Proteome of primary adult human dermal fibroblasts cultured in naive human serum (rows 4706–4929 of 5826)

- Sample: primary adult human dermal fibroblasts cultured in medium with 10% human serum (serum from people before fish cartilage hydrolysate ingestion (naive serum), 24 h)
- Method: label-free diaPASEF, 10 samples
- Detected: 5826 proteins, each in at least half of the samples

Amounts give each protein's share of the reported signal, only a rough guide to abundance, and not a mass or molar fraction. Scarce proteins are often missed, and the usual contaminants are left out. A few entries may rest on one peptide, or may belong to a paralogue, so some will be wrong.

gene,protein name,share (ppm),detected in
LRCH4,Leucine-rich repeat and calponin homology domain-containing protein 4,12,10/10
SELENOS,Selenoprotein S,12,10/10
TP53I11,Tumor protein p53-inducible protein 11,12,10/10
PSMG2,Proteasome assembly chaperone 2,12,10/10
TAF12,Transcription initiation factor TFIID subunit 12,12,10/10
GLE1,mRNA export factor GLE1,12,10/10
PAAF1,Proteasomal ATPase-associated factor 1,12,10/10
TIMM22,Mitochondrial import inner membrane translocase subunit Tim22,12,8/10
NRP2,Neuropilin-2,12,10/10
NCKIPSD,NCK-interacting protein with SH3 domain,12,8/10
ASPM,Abnormal spindle-like microcephaly-associated protein,12,10/10
BIRC6,Dual E2 ubiquitin-conjugating enzyme/E3 ubiquitin-protein ligase BIRC6,12,10/10
PTPRG,Receptor-type tyrosine-protein phosphatase gamma,12,10/10
SEC14L1,SEC14-like protein 1,12,10/10
SEMA3C,Semaphorin-3C,12,10/10
VPS41,Vacuolar protein sorting-associated protein 41 homolog,12,10/10
RPRD1A,Regulation of nuclear pre-mRNA domain-containing protein 1A,12,10/10
TCEAL4,Transcription elongation factor A protein-like 4,12,10/10
RMND1,Required for meiotic nuclear division protein 1 homolog,12,10/10
CCDC186,Coiled-coil domain-containing protein 186,12,10/10
CDAN1,Codanin-1,12,8/10
USP16,Ubiquitin carboxyl-terminal hydrolase 16,12,10/10
SH3BP5L,SH3 domain-binding protein 5-like,12,10/10
SMYD4,Protein-lysine N-methyltransferase SMYD4,12,10/10
FAM136A,Protein FAM136A,12,10/10
SCLT1,Sodium channel and clathrin linker 1,12,9/10
NOP10,H/ACA ribonucleoprotein complex subunit 3,12,10/10
HMMR,Hyaluronan mediated motility receptor,12,10/10
SH3PXD2A,SH3 and PX domain-containing protein 2A,12,10/10
SMIM12,Small integral membrane protein 12,12,10/10
GPNMB,Transmembrane glycoprotein NMB,12,10/10
PI4K2A,Phosphatidylinositol 4-kinase type 2-alpha,12,10/10
TERF2,Telomeric repeat-binding factor 2,12,9/10
SYNM,Synemin,12,10/10
NDUFB7,NADH dehydrogenase [ubiquinone] 1 beta subcomplex subunit 7,12,10/10
UPP1,Uridine phosphorylase 1,12,10/10
TYK2,Non-receptor tyrosine-protein kinase TYK2,12,9/10
PLXNA3,Plexin-A3,12,10/10
MCAT,"Malonyl-CoA-acyl carrier protein transacylase, mitochondrial",12,10/10
ASMTL,Probable bifunctional dTTP/UTP pyrophosphatase/methyltransferase protein,12,10/10
YARS2,"Tyrosine--tRNA ligase, mitochondrial",12,10/10
URI1,Unconventional prefoldin RPB5 interactor 1,12,10/10
TAF8,Transcription initiation factor TFIID subunit 8,12,10/10
CTBS,Di-N-acetylchitobiase,12,10/10
NUCKS1,Nuclear ubiquitous casein and cyclin-dependent kinase substrate 1,12,9/10
STING1,Stimulator of interferon genes protein,12,10/10
TACC2,Transforming acidic coiled-coil-containing protein 2,12,10/10
DERL1,Derlin-1,12,10/10
SLC9A1,Sodium/hydrogen exchanger 1,12,10/10
INTS3,Integrator complex subunit 3,12,10/10
USP3,Ubiquitin carboxyl-terminal hydrolase 3,12,10/10
ASCC1,Activating signal cointegrator 1 complex subunit 1,12,8/10
DNAJC19,Mitochondrial import inner membrane translocase subunit TIM14,12,10/10
JTB,Protein JTB,12,8/10
RNF4,E3 ubiquitin-protein ligase RNF4,12,8/10
AGK,"Acylglycerol kinase, mitochondrial",12,10/10
NDUFA6,NADH dehydrogenase [ubiquinone] 1 alpha subcomplex subunit 6,12,10/10
ATRN,Attractin,12,10/10
TP53BP2,Apoptosis-stimulating of p53 protein 2,12,10/10
FOXRED1,FAD-dependent oxidoreductase domain-containing protein 1,12,6/10
CCNB1,G2/mitotic-specific cyclin-B1,12,10/10
STS,Steryl-sulfatase,12,10/10
C7orf25,UPF0415 protein C7orf25,12,10/10
XRN1,5'-3' exoribonuclease 1,12,10/10
CCNDBP1,Cyclin-D1-binding protein 1,12,10/10
DAB2IP,Disabled homolog 2-interacting protein,12,9/10
ACAD11,Acyl-CoA dehydrogenase family member 11,12,10/10
TBCK,TBC domain-containing protein kinase-like protein,12,10/10
C17orf75,Protein Njmu-R1,12,10/10
PDPR,"Pyruvate dehydrogenase phosphatase regulatory subunit, mitochondrial",12,10/10
PDCD4,Programmed cell death protein 4,12,10/10
SMYD3,Histone-lysine N-methyltransferase SMYD3,12,10/10
TRIM2,Tripartite motif-containing protein 2,12,10/10
PIK3R4,Phosphoinositide 3-kinase regulatory subunit 4,12,10/10
BPGM,Bisphosphoglycerate mutase,12,10/10
NFAT5,Nuclear factor of activated T-cells 5,12,10/10
DDX24,ATP-dependent RNA helicase DDX24,12,10/10
NDC1,Nucleoporin NDC1,12,10/10
OS9,Protein OS-9,12,10/10
CTH,Cystathionine gamma-lyase,12,10/10
PPP2R3A,Serine/threonine-protein phosphatase 2A regulatory subunit B'' subunit alpha,12,10/10
KRT7,"Keratin, type II cytoskeletal 7",12,10/10
XRCC4,DNA repair protein XRCC4,12,10/10
ICAM1,Intercellular adhesion molecule 1,12,10/10
CNTN3,Contactin-3,12,10/10
CENPH,Centromere protein H,12,9/10
MAX,Protein max,12,10/10
TGFBR2,TGF-beta receptor type-2,12,10/10
KEAP1,Kelch-like ECH-associated protein 1,12,10/10
DICER1,Endoribonuclease Dicer,12,10/10
ELP4,Elongator complex protein 4,12,10/10
CCNK,Cyclin-K,12,10/10
PPP4R3B,Serine/threonine-protein phosphatase 4 regulatory subunit 3B,12,10/10
ATP11C,Phospholipid-transporting ATPase IG,12,10/10
DCAF11,DDB1- and CUL4-associated factor 11,12,10/10
KAT7,Histone acetyltransferase KAT7,12,10/10
IGHD,Immunoglobulin heavy constant delta,12,8/10
UBE2G1,Ubiquitin-conjugating enzyme E2 G1,12,10/10
KNTC1,Kinetochore-associated protein 1,12,10/10
NUDT11,Diphosphoinositol polyphosphate phosphohydrolase 3-beta,12,9/10
TIPIN,TIMELESS-interacting protein,12,10/10
PLBD2,Putative phospholipase B-like 2,12,10/10
ITSN2,Intersectin-2,12,10/10
ITGB1BP1,Integrin beta-1-binding protein 1,12,10/10
CWC27,Spliceosome-associated protein CWC27 homolog,12,10/10
PPP1R8,Nuclear inhibitor of protein phosphatase 1,12,10/10
CMBL,Carboxymethylenebutenolidase homolog,11,10/10
DLC1,Rho GTPase-activating protein 7,11,10/10
NUDT9,"ADP-ribose pyrophosphatase, mitochondrial",11,10/10
ARAF,Serine/threonine-protein kinase A-Raf,11,10/10
CYLD,Ubiquitin carboxyl-terminal hydrolase CYLD,11,10/10
LOXL4,Lysyl oxidase homolog 4,11,10/10
SLC44A2,Choline transporter-like protein 2,11,10/10
PHLDB2,Pleckstrin homology-like domain family B member 2,11,10/10
RC3H1,Roquin-1,11,10/10
SELENOK,Selenoprotein K,11,10/10
GDF15,Growth/differentiation factor 15,11,6/10
YJU2,Splicing factor YJU2,11,10/10
MRPL30,Large ribosomal subunit protein uL30m,11,10/10
MTA1,Metastasis-associated protein MTA1,11,10/10
ST3GAL4,"CMP-N-acetylneuraminate-beta-galactosamide-alpha-2,3-sialyltransferase 4",11,10/10
ARMC8,Armadillo repeat-containing protein 8,11,10/10
METTL15,12S rRNA N(4)-cytidine methyltransferase METTL15,11,10/10
GPATCH8,G patch domain-containing protein 8,11,10/10
DCXR,L-xylulose reductase,11,10/10
KCTD9,BTB/POZ domain-containing protein KCTD9,11,10/10
MRPS5,Small ribosomal subunit protein uS5m,11,9/10
DDTL/DDT,D-dopachrome decarboxylase-like protein,11,10/10
POLR2J/POLR2J2/POLR2J3,DNA-directed RNA polymerase II subunit RPB11-a,11,9/10
OSBPL5,Oxysterol-binding protein-related protein 5,11,10/10
MTX3,Metaxin-3,11,10/10
AZU1,Azurocidin,11,10/10
SLC5A6,Sodium-dependent multivitamin transporter,11,9/10
RAB12,Ras-related protein Rab-12,11,10/10
NEK1,Serine/threonine-protein kinase Nek1,11,7/10
GLRX5,"Glutaredoxin-related protein 5, mitochondrial",11,9/10
CCDC91,Coiled-coil domain-containing protein 91,11,10/10
PPID,Peptidyl-prolyl cis-trans isomerase D,11,10/10
UXS1,UDP-glucuronic acid decarboxylase 1,11,9/10
TTC5,Tetratricopeptide repeat protein 5,11,10/10
SH2B1,SH2B adapter protein 1,11,10/10
POLE,DNA polymerase epsilon catalytic subunit A,11,10/10
NOL7,U3 small nucleolar RNA-associated protein NOL7,11,10/10
AGPAT3,1-acyl-sn-glycerol-3-phosphate acyltransferase gamma,11,5/10
NEMP1,Nuclear envelope integral membrane protein 1,11,10/10
GGA2,ADP-ribosylation factor-binding protein GGA2,11,10/10
AFF4,AF4/FMR2 family member 4,11,10/10
CCDC82,Coiled-coil domain-containing protein 82,11,9/10
BLZF1,Golgin-45,11,10/10
SIDT2,SID1 transmembrane family member 2,11,9/10
RAD1,Cell cycle checkpoint protein RAD1,11,10/10
DTNBP1,Dysbindin,11,10/10
ZFAND6,AN1-type zinc finger protein 6,11,10/10
TOP2B,DNA topoisomerase 2-beta,11,10/10
DCP1A,mRNA-decapping enzyme 1A,11,10/10
KIF14,Kinesin-like protein KIF14,11,10/10
KIDINS220,Kinase D-interacting substrate of 220 kDa,11,10/10
CCDC90B,"Coiled-coil domain-containing protein 90B, mitochondrial",11,10/10
HMGN3,High mobility group nucleosome-binding domain-containing protein 3,11,10/10
NUB1,NEDD8 ultimate buster 1,11,10/10
FANCI,Fanconi anemia group I protein,11,10/10
BUD31,Protein BUD31 homolog,11,10/10
BRAP,BRCA1-associated protein,11,9/10
USP32,Ubiquitin carboxyl-terminal hydrolase 32,11,10/10
NUDT16L1,Tudor-interacting repair regulator protein,11,10/10
LIMD2,LIM domain-containing protein 2,11,10/10
HERC2,E3 ubiquitin-protein ligase HERC2,11,10/10
PSME3IP1,PSME3-interacting protein,11,10/10
PUM3,Pumilio homolog 3,11,10/10
LDAH,Lipid droplet-associated hydrolase,11,10/10
PSTPIP2,Proline-serine-threonine phosphatase-interacting protein 2,11,10/10
UVRAG,UV radiation resistance-associated gene protein,11,10/10
MYH14,Myosin-14,11,10/10
MAPK7,Mitogen-activated protein kinase 7,11,10/10
OFD1,Centriole and centriolar satellite protein OFD1,11,10/10
RHOT1,Mitochondrial Rho GTPase 1,11,10/10
TRAPPC8,Trafficking protein particle complex subunit 8,11,10/10
NMI,N-myc-interactor,11,10/10
TBC1D10B,TBC1 domain family member 10B,11,10/10
ILRUN,Protein ILRUN,11,7/10
CENPF,Centromere protein F,11,10/10
FAT1,Protocadherin Fat 1,11,10/10
DVL1,Segment polarity protein dishevelled homolog DVL-1,11,10/10
MORF4L1,Mortality factor 4-like protein 1,11,10/10
ACE,Angiotensin-converting enzyme,11,10/10
FGFR1,Fibroblast growth factor receptor 1,11,10/10
PPP6C,Serine/threonine-protein phosphatase 6 catalytic subunit,11,10/10
DDB2,DNA damage-binding protein 2,11,10/10
OPA3,Optic atrophy 3 protein,11,10/10
ERCC2,General transcription and DNA repair factor IIH helicase subunit XPD,11,10/10
ARNT,Aryl hydrocarbon receptor nuclear translocator,11,10/10
DROSHA,Ribonuclease 3,11,10/10
ASH2L,Set1/Ash2 histone methyltransferase complex subunit ASH2,11,10/10
RASA4B/RASA4,Ras GTPase-activating protein 4B,11,10/10
ATP6AP1,V-type proton ATPase subunit S1,11,10/10
SUOX,"Sulfite oxidase, mitochondrial",11,10/10
WASL,Actin nucleation-promoting factor WASL,11,10/10
NLGN4X/NLGN1/NLGN4Y/…,"Neuroligin-4, X-linked",11,8/10
ARHGEF18,Rho guanine nucleotide exchange factor 18,11,10/10
ALAS1,"5-aminolevulinate synthase, non-specific, mitochondrial",11,10/10
SPAST,Spastin,11,9/10
SMARCD1,SWI/SNF-related matrix-associated actin-dependent regulator of chromatin subfamily D member 1,11,10/10
STAG1,Cohesin subunit SA-1,11,10/10
RIOK3,Serine/threonine-protein kinase RIO3,11,10/10
NFYC,Nuclear transcription factor Y subunit gamma,11,10/10
RIMOC1,RAB7A-interacting MON1-CCZ1 complex subunit 1,11,9/10
CORO2B,Coronin-2B,11,10/10
SMIM7,Small integral membrane protein 7,11,9/10
RNF146,E3 ubiquitin-protein ligase RNF146,11,10/10
RAB3IL1,Guanine nucleotide exchange factor for Rab-3A,11,8/10
NDEL1,Nuclear distribution protein nudE-like 1,11,10/10
BTAF1,TATA-binding protein-associated factor 172,11,10/10
NTMT1,N-terminal Xaa-Pro-Lys N-methyltransferase 1,11,10/10
IQSEC1,IQ motif and SEC7 domain-containing protein 1,11,10/10
DOCK9,Dedicator of cytokinesis protein 9,11,10/10
MRPL10,Large ribosomal subunit protein uL10m,11,6/10
CFAP410,Cilia- and flagella-associated protein 410,11,10/10
ABCC4,ATP-binding cassette sub-family C member 4,11,10/10
TOM1L1,TOM1-like protein 1,11,6/10
OXSM,"3-oxoacyl-[acyl-carrier-protein] synthase, mitochondrial",11,10/10
MED17,Mediator of RNA polymerase II transcription subunit 17,11,10/10
DES,Desmin,11,10/10
RBBP6,E3 ubiquitin-protein ligase RBBP6,11,10/10
BLTP3B,Bridge-like lipid transfer protein family member 3B,11,10/10